## Cer 18:0;O3/25:0;O

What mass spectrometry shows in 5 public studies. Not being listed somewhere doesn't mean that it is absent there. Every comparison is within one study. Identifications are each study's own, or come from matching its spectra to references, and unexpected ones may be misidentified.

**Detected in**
  skeletal muscle (Danio rerio)  1 study
  bone (Homo sapiens)  1 study
  intestinal lumen (Homo sapiens)  1 study
  stool (Homo sapiens)  1 study
  RCC4 cells (Homo sapiens)  1 study
  feces (Mus musculus)  1 study

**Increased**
  skeletonised bone after 219-872 days outdoors vs fresh bone before placement [anterior midshaft tibial cortical bone of human female body donors]: 8.4-fold (n=4)